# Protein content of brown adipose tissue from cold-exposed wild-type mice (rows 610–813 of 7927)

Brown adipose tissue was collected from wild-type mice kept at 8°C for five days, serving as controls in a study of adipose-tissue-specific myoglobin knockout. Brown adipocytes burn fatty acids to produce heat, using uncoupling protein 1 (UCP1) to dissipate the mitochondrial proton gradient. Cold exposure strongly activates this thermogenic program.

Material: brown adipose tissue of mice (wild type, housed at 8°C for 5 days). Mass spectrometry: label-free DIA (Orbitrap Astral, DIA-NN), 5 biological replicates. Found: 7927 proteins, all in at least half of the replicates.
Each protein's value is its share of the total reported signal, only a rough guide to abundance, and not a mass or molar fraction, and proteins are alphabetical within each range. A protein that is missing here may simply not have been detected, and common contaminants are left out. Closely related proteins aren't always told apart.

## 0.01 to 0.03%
gene name	accession	description
Abhd5	Q9DBL9	1-acylglycerol-3-phosphate O-acyltransferase ABHD5
Acaa1a	Q921H8	3-ketoacyl-CoA thiolase A, peroxisomal
Acacb	E9Q4Z2	Acetyl-CoA carboxylase 2
Acad8	Q9D7B6	Isobutyryl-CoA dehydrogenase, mitochondrial
Acbd5	Q5XG73	Acyl-CoA-binding domain-containing protein 5
Actn3	O88990	Alpha-actinin-3
Actr2	P61161	Actin-related protein 2
Actr3	Q99JY9	Actin-related protein 3
Acyp2	P56375	Acylphosphatase-2
Adcy6	Q01341	Adenylate cyclase type 6
Adh5	P28474	Alcohol dehydrogenase class-3
Afg3l2	Q8JZQ2	Mitochondrial inner membrane m-AAA protease component AFG3L2
Ahcy	P50247	Adenosylhomocysteinase
Ahcyl1	Q80SW1	S-adenosylhomocysteine hydrolase-like protein 1
Ahsg	P29699	Alpha-2-HS-glycoprotein
Ak1	Q9R0Y5	Adenylate kinase isoenzyme 1
Akap1	O08715	A-kinase anchor protein 1, mitochondrial
Akr1b7	P21300	Aldo-keto reductase family 1 member B7
Alyref	O08583	THO complex subunit 4
Ank2	Q8C8R3	Ankyrin-2
Anxa1	P10107	Annexin A1
Anxa3	O35639	Annexin A3
Apoa4	P06728	Apolipoprotein A-IV
Arf4	P61750	ADP-ribosylation factor 4
Arl8b	Q9CQW2	ADP-ribosylation factor-like protein 8B
Arpc4	P59999	Actin-related protein 2/3 complex subunit 4
Asap1	Q9QWY8	Arf-GAP with SH3 domain, ANK repeat and PH domain-containing protein 1
Aspn	Q99MQ4	Asporin
Atl3	Q91YH5	Atlastin-3
Atp1b3	P97370	Sodium/potassium-transporting ATPase subunit beta-3
Atp5pd	Q9DCX2	ATP synthase peripheral stalk subunit d, mitochondrial
Atp6v1b2	P62814	V-type proton ATPase subunit B, brain isoform
Atp6v1e1	P50518	V-type proton ATPase subunit E 1
Bcl2l13	P59017	Bcl-2-like protein 13
Bphl	Q8R164	Serine hydrolase BPHL
Ca1	P13634	Carbonic anhydrase 1
Ca4	Q64444	Carbonic anhydrase 4
Cap1	P40124	Adenylyl cyclase-associated protein 1
Capn2	O08529	Calpain-2 catalytic subunit
Capzb	P47757	F-actin-capping protein subunit beta
Carhsp1	Q9CR86	Calcium-regulated heat stable protein 1
Cavin3	Q91VJ2	Caveolae-associated protein 3
Cct2	P80314	T-complex protein 1 subunit beta
Cct3	P80318	T-complex protein 1 subunit gamma
Cct4	P80315	T-complex protein 1 subunit delta
Cct6a	P80317	T-complex protein 1 subunit zeta
Cfp	P11680	Properdin
Chchd2	Q9D1L0	Coiled-coil-helix-coiled-coil-helix domain-containing protein 2
Chpt1	Q8C025	Cholinephosphotransferase 1
Ckm	P07310	Creatine kinase M-type
Clpp	O88696	ATP-dependent Clp protease proteolytic subunit, mitochondrial
Comt	O88587	Catechol O-methyltransferase
Coro1b	Q9WUM3	Coronin-1B
Cp	Q61147	Ceruloplasmin
Csrp2	P97314	Cysteine and glycine-rich protein 2
Cyp27a1	Q9DBG1	Sterol 26-hydroxylase, mitochondrial
Dag1	Q62165	Dystroglycan 1
Dars1	Q922B2	Aspartate--tRNA ligase, cytoplasmic
Ddt	O35215	D-dopachrome decarboxylase
Ddx5	Q61656	Probable ATP-dependent RNA helicase DDX5
Dhrs7b	Q99J47	Dehydrogenase/reductase SDR family member 7B
Dnajc15	Q78YY6	DnaJ homolog subfamily C member 15
Dnm1l	Q8K1M6	Dynamin-1-like protein
Dync1h1	Q9JHU4	Cytoplasmic dynein 1 heavy chain 1
Eif1	P48024	Eukaryotic translation initiation factor 1
Eif2s1	Q6ZWX6	Eukaryotic translation initiation factor 2 subunit 1
Eif4a2	P10630	Eukaryotic initiation factor 4A-II
Eif4e	P63073	Eukaryotic translation initiation factor 4E
Ephx1	Q9D379	Epoxide hydrolase 1
Etfrf1	Q91V16	Electron transfer flavoprotein regulatory factor 1
Fahd1	Q8R0F8	Oxaloacetate tautomerase FAHD1, mitochondrial
Fhl1	P97447	Four and a half LIM domains protein 1
Fkbp3	Q62446	Peptidyl-prolyl cis-trans isomerase FKBP3
Flna	Q8BTM8	Filamin-A
Flnb	Q80X90	Filamin-B
Fth1	P09528	Ferritin heavy chain
Fus	P56959	RNA-binding protein FUS
Gars1	Q9CZD3	Glycine--tRNA ligase
Gcdh	Q60759	Glutaryl-CoA dehydrogenase, mitochondrial
Glod4	Q9CPV4	Glyoxalase domain-containing protein 4
Gnai2	P08752	Guanine nucleotide-binding protein G(i) subunit alpha-2
Gng12	Q9DAS9	Guanine nucleotide-binding protein G(I)/G(S)/G(O) subunit gamma-12
Gpam	Q61586	Glycerol-3-phosphate acyltransferase 1, mitochondrial
Gsto1	O09131	Glutathione S-transferase omega-1
Gyg1	Q9R062	Glycogenin-1
Gys1	Q9Z1E4	Glycogen [starch] synthase, muscle
Hagh	Q99KB8	Hydroxyacylglutathione hydrolase, mitochondrial
Hdhd2	Q3UGR5	Haloacid dehalogenase-like hydrolase domain-containing protein 2
Hint1	P70349	Adenosine 5'-monophosphoramidase HINT1
Hnrnpab	Q99020	Heterogeneous nuclear ribonucleoprotein A/B
Hnrnpc	Q9Z204	Heterogeneous nuclear ribonucleoproteins C1/C2
Hnrnpd	Q60668	Heterogeneous nuclear ribonucleoprotein D0
Hnrnph1	O35737	Heterogeneous nuclear ribonucleoprotein H
Hnrnpl	Q8R081	Heterogeneous nuclear ribonucleoprotein L
Hnrnpul2	Q00PI9	Heterogeneous nuclear ribonucleoprotein U-like protein 2
Huwe1	Q7TMY8	E3 ubiquitin-protein ligase HUWE1
Hyou1	Q9JKR6	Hypoxia up-regulated protein 1
Ighg1	P01869	Ig gamma-1 chain C region, membrane-bound form
Ighg2b	P01867	Immunoglobulin heavy constant gamma 2B
Isoc2a	P85094	Isochorismatase domain-containing protein 2A
Kctd12	Q6WVG3	BTB/POZ domain-containing protein KCTD12
Kyat3	Q71RI9	Kynurenine--oxoglutarate transaminase 3
Lamc1	P02468	Laminin subunit gamma-1
Lcp1	Q61233	Plastin-2
Lpin1	Q91ZP3	Phosphatidate phosphatase LPIN1
Lrrc59	Q922Q8	Leucine-rich repeat-containing protein 59
Mbp	P04370	Myelin basic protein
Mcam	Q8R2Y2	Cell surface glycoprotein MUC18
Mcee	Q9D1I5	Methylmalonyl-CoA epimerase, mitochondrial
Mcur1	Q9CXD6	Mitochondrial calcium uniporter regulator 1
Mfn2	Q80U63	Mitofusin-2
Micos10	Q7TNS2	MICOS complex subunit Mic10
Micos13	Q8R404	MICOS complex subunit MIC13
Mrpl22	Q8BU88	Large ribosomal subunit protein uL22m
Mrps27	Q8BK72	Small ribosomal subunit protein mS27
Mtx1	P47802	Metaxin-1
Mtx2	O88441	Metaxin-2
Myl12b	Q3THE2	Myosin regulatory light chain 12B
Mylk	Q6PDN3	Myosin light chain kinase, smooth muscle
Naa15	Q80UM3	N-alpha-acetyltransferase 15, NatA auxiliary subunit
Naca	P70670	Nascent polypeptide-associated complex subunit alpha, muscle-specific form
Nap1l4	Q78ZA7	Nucleosome assembly protein 1-like 4
Naxe	Q8K4Z3	NAD(P)H-hydrate epimerase
Ncl	P09405	Nucleolin
Ndel1	Q9ERR1	Nuclear distribution protein nudE-like 1
Ndufa1	O35683	NADH dehydrogenase [ubiquinone] 1 alpha subcomplex subunit 1
Ndufb1	P0DN34	NADH dehydrogenase [ubiquinone] 1 beta subcomplex subunit 1
Ndufv3	Q8BK30	NADH dehydrogenase [ubiquinone] flavoprotein 3, mitochondrial
Nit2	Q9JHW2	Omega-amidase NIT2
Npm1	Q61937	Nucleophosmin
Nudt13	Q8JZU0	NAD(P)H pyrophosphatase NUDT13, mitochondrial
P03987	P03987	Ig gamma-3 chain C region
P4hb	P09103	Protein disulfide-isomerase
Pabpc1	P29341	Polyadenylate-binding protein 1
Pam16	Q9CQV1	Mitochondrial import inner membrane translocase subunit TIM16
Pbxip1	Q3TVI8	Pre-B-cell leukemia transcription factor-interacting protein 1
Pcbp2	Q61990	Poly(rC)-binding protein 2
Pdxk	Q8K183	Pyridoxal kinase
Pebp1	P70296	Phosphatidylethanolamine-binding protein 1
Plg	P20918	Plasminogen
Pnpla2	Q8BJ56	Patatin-like phospholipase domain-containing protein 2
Pnpt1	Q8K1R3	Polyribonucleotide nucleotidyltransferase 1, mitochondrial
Postn	Q62009	Periostin
Ppp1ca	P62137	Serine/threonine-protein phosphatase PP1-alpha catalytic subunit
Prkcsh	O08795	Glucosidase 2 subunit beta
Prodh	Q9WU79	Proline dehydrogenase 1, mitochondrial
Psma2	P49722	Proteasome subunit alpha type-2
Psma3	O70435	Proteasome subunit alpha type-3
Psma4	Q9R1P0	Proteasome subunit alpha type-4
Psmb3	Q9R1P1	Proteasome subunit beta type-3
Psmb4	P99026	Proteasome subunit beta type-4
Ptrh2	Q8R2Y8	Peptidyl-tRNA hydrolase 2, mitochondrial
Qsox1	Q8BND5	Sulfhydryl oxidase 1
Rab18	P35293	Ras-related protein Rab-18
Rab5c	P35278	Ras-related protein Rab-5C
Rala	P63321	Ras-related protein Ral-A
Rdx	P26043	Radixin
Rhog	P84096	Rho-related GTP-binding protein RhoG
Rnps1	Q99M28	RNA-binding protein with serine-rich domain 1
Rpl11	Q9CXW4	Large ribosomal subunit protein uL5
Rpl13a	P19253	Large ribosomal subunit protein uL13
Rpl15	Q9CZM2	Large ribosomal subunit protein eL15
Rpl18a	P62717	Large ribosomal subunit protein eL20
Rpl19	P84099	Large ribosomal subunit protein eL19
Rpl26	P61255	Large ribosomal subunit protein uL24
Rpl28	P41105	Large ribosomal subunit protein eL28
Rpl29	P47915	Large ribosomal subunit protein eL29
Rpl30	P62889	Large ribosomal subunit protein eL30
Rpl34	Q9D1R9	Large ribosomal subunit protein eL34
Rpl35a	O55142	Large ribosomal subunit protein eL33
Rpn1	Q91YQ5	Dolichyl-diphosphooligosaccharide--protein glycosyltransferase subunit 1
Rps15a	P62245	Small ribosomal subunit protein uS8
Rps24	P62849	Small ribosomal subunit protein eS24
Rps27	Q6ZWU9	Small ribosomal subunit protein eS27
Rps6	P62754	Small ribosomal subunit protein eS6
Rps8	P62242	Small ribosomal subunit protein eS8
Sars1	P26638	Serine--tRNA ligase, cytoplasmic
Sec23a	Q01405	Protein transport protein Sec23A
Selenbp2	Q63836	Selenium-binding protein 2
Septin7	O55131	Septin-7
Serpinb6	Q60854	Serpin B6
Sfxn5	Q925N0	Sideroflexin-5
Slc25a19	Q9DAM5	Mitochondrial thiamine pyrophosphate carrier
Slc2a4	P14142	Solute carrier family 2, facilitated glucose transporter member 4
Snx3	O70492	Sorting nexin-3
Srsf2	Q62093	Serine/arginine-rich splicing factor 2
Stoml2	Q99JB2	Stomatin-like protein 2, mitochondrial
Suox	Q8R086	Sulfite oxidase, mitochondrial
Syncrip	Q7TMK9	Heterogeneous nuclear ribonucleoprotein Q
Tcp1	P11983	T-complex protein 1 subunit alpha
Tecr	Q9CY27	Very-long-chain enoyl-CoA reductase
Tfam	P40630	Transcription factor A, mitochondrial
Timm23	Q9WTQ8	Mitochondrial import inner membrane translocase subunit Tim23
Tmem109	Q3UBX0	Voltage-gated monoatomic cation channel TMEM109
Tmem11	Q8BK08	Transmembrane protein 11, mitochondrial
Tomm20	Q9DCC8	Mitochondrial import receptor subunit TOM20 homolog
Tpr	F6ZDS4	Nucleoprotein TPR
Tsfm	Q9CZR8	Elongation factor Ts, mitochondrial
Ttc38	A3KMP2	Tetratricopeptide repeat protein 38
Ube2l3	P68037	Ubiquitin-conjugating enzyme E2 L3
Ube2n	P61089	Ubiquitin-conjugating enzyme E2 N
Ucp3	P56501	Putative mitochondrial transporter UCP3
Wars1	P32921	Tryptophan--tRNA ligase, cytoplasmic
Xdh	Q00519	Xanthine dehydrogenase/oxidase